CAR 8:1

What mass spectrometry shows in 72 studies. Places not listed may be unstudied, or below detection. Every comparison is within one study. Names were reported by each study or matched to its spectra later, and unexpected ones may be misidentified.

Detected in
* blood plasma (Homo sapiens) [19 studies]
* blood serum (Homo sapiens) [6 studies]
* liver (Mus musculus) [6 studies]
* blood serum (Mus musculus) [5 studies]
* blood plasma (Mus musculus) [3 studies]
* blood (Homo sapiens) [2 studies]
* cerebrospinal fluid (Homo sapiens) [2 studies]
* soleus muscle (Mus musculus) [2 studies]
* cerebral cortex (Mus musculus) [2 studies]
* skeletal muscle (Mus musculus) [2 studies]
* kidney (Mus musculus) [2 studies]
* spleen (Mus musculus) [2 studies]
* blood plasma (Rattus norvegicus) [2 studies]
* liver (Rattus norvegicus) [2 studies]
* larva (Danio rerio) [1 study]
* glioma neurospheres (Homo sapiens) [1 study]
* GSC 8-11 cells (Homo sapiens) [1 study]
* skeletal muscle (Homo sapiens) [1 study]
* muscle (Homo sapiens) [1 study]
* fibroblasts (Homo sapiens) [1 study]
* platelets (Homo sapiens) [1 study]
* MCF7 cells (Homo sapiens) [1 study]
* jejunum lumen (Homo sapiens) [1 study]
* MDA-MB-453 cells (Homo sapiens) [1 study]
* red blood cells (Homo sapiens) [1 study]
* urine (Homo sapiens) [1 study]
* clear cell renal cell carcinoma (Homo sapiens) [1 study]
* kidney (Homo sapiens) [1 study]
* MDS-L cells (Homo sapiens) [1 study]
* liver (Macaca fascicularis) [1 study]
* brain (Mus musculus) [1 study]
* CD8 T cells (Mus musculus) [1 study]
* quadriceps muscle (Mus musculus) [1 study]
* bone marrow (Mus musculus) [1 study]
* epididymal adipose tissue (Mus musculus) [1 study]
* soft tissue sarcoma (Mus musculus) [1 study]
* basal ganglia (Mus musculus) [1 study]
* cerebellum (Mus musculus) [1 study]
* hippocampus (Mus musculus) [1 study]
* hypothalamus (Mus musculus) [1 study]
* midbrain (Mus musculus) [1 study]
* olfactory bulb (Mus musculus) [1 study]
* red blood cells (Mus musculus) [1 study]
* feces (Mus musculus) [1 study]
* heart (Mus musculus) [1 study]
* duodenum (Mus musculus) [1 study]
* colon (Mus musculus) [1 study]
* lung (Mus musculus) [1 study]
* skeletal muscle (tibialis anterior) (Mus musculus) [1 study]
* skeletal muscle (upper arm) (Mus musculus) [1 study]
* bone marrow-derived macrophages (Mus musculus) [1 study]
* extensor digitorum longus muscle (Mus musculus) [1 study]
* intestine (Rattus norvegicus) [1 study]
* hippocampus (Rattus norvegicus) [1 study]
* gastrocnemius muscle (Rattus norvegicus) [1 study]
* heart (Rattus norvegicus) [1 study]
* kidney (Rattus norvegicus) [1 study]
* lung (Rattus norvegicus) [1 study]
* brown adipose tissue (Rattus norvegicus) [1 study]
* white adipose tissue (Rattus norvegicus) [1 study]
* feces (microbial community with Mus musculus) [1 study]

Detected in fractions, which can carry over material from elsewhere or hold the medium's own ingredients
* culture medium (Homo sapiens) [1 study]

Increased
* DCBI injury and hemorrhagic shock vs sham, 0 min after end of shock — plasma of male Yorkshire swine — 1.9x (n=5)
* high-fat diet vs normal diet — bone marrow of adult male C57BL/6J mice — 3.8x (n=3)
* high-fat high-sugar diet vs chow diet control — hepatic portal vein blood serum of aged male cynomolgus macaques — 67x (n=3)
* glycerol trioleate gavage vs water gavage, both after sham surgery — intestine of rats after sham surgery — 7.2x (n=8)
* TNFα + IL1β vs vehicle, 48 h, attached — human MDA-MB-453 breast cancer cells cultured with 13C11-tryptophan — 2.4x (n=3)
* treated diabetic vs untreated diabetic — soleus muscle of mice — 1.7x (n=5)
* Alport syndrome vs diabetic kidney disease — urine of adult human donors — 1.8x (n=15)

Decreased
* caloric restriction vs no restriction — blood plasma of LDLR-/- mice fed a high-fat high-sucrose diet — 2.7x (n=5)
* 5 days low serum vs standard culture, patient fibroblasts — cultured human fibroblasts from patients — 2.9x (n=7)
* 5 days low serum vs standard culture, control fibroblasts — cultured human fibroblasts from patients — 2.9x (n=7)
* CID661578 (10 µM, 24 h) vs DMSO — whole 5 dpf zebrafish larvae (pools of 10) — 1.5x (n=6)
* maternal Western-style diet vs maternal chow diet — liver of weanling male mice born to dams fed chow or Western-style diet — 12x (n=3)
* 7 Gy irradiation vs not irradiated, after saline infusion — red blood cells of mice — 3.5x (n=4)
* 8 Gy irradiation vs not irradiated, after saline infusion — red blood cells of mice — 3.2x (n=4)
* 9 Gy irradiation vs not irradiated, after saline infusion — red blood cells of mice — 5.2x (n=4)
* 10 Gy irradiation vs not irradiated, after saline infusion — red blood cells of mice — 3.2x (n=4); this study has 5 more such comparisons
* 8 Gy irradiation vs not irradiated, both saline-infused — spleen of mice — 1.5x (n=4)
* 11 Gy irradiation vs not irradiated, both saline-infused — spleen of mice — 2.3x (n=4)
* Berkeley sickle cell disease model vs wild type — spleen of aged C57BL/6 mice — 1.6x (n=8)
* HbbTh3/+ beta-thalassemia model vs wild type — spleen of aged C57BL/6 mice — 1.8x (n=9)
* diabetic kidney disease vs healthy control — urine of adult human donors — 3x (n=15)